# Oryza sativa LOGL7 (Probable cytokinin riboside 5'-monophosphate phosphoribohydrolase LOGL7)

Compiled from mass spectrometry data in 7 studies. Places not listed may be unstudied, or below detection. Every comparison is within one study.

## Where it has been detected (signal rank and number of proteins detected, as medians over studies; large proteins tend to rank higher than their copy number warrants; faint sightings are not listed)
• leaf | no. 1900 of 7500 (5 studies, 870 to 4600)
• shoot (Oryza sativa with Rhizoctonia solani) | no. 2100 of 4300 (1 study)
• shoot | no. 2200 of 4300 (1 study)
• seedling | no. 2700 of 4200 (1 study)

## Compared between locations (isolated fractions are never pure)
• seed vs leaf — Oryza sativa — 1.6x lower (n=3)